**Q84LB6, Succinate--CoA ligase [ADP-forming] subunit beta, mitochondrial, Solanum lycopersicum**

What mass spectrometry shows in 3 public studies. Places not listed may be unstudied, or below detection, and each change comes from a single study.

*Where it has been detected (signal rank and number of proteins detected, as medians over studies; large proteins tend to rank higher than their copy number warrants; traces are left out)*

• stamen [#120 of 2100 (1 study)]
• leaf [#300 of 2100 (1 study)]

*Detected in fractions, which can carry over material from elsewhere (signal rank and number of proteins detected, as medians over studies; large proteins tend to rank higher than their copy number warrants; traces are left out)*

• phloem exudate [#170 of 1900 (1 study)]